**galK Galactokinase in Streptomyces coelicolor**

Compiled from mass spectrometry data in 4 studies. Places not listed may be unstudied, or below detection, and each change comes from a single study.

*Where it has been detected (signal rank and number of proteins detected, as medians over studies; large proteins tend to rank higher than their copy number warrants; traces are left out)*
• cultured cells [no. 870 of 1800 (3 studies, 710 to 870)]

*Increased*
• Streptomyces coelicolor colonies grown on SFM agar; strain 2H1A vs wild type: 1.6-fold (n=3)
• Streptomyces coelicolor colonies grown on SFM agar; strain 2H1I vs wild type: 2.1-fold (n=3)
• Streptomyces coelicolor colonies grown on SFM agar; strain 8H1B vs wild type: 3.3-fold (n=3)
• Streptomyces coelicolor colonies grown on SFM agar; strain 9H1A vs wild type: 2.2-fold (n=3)
• Streptomyces coelicolor colonies grown on SFM agar; strain 9H1B vs wild type: 2.9-fold (n=3)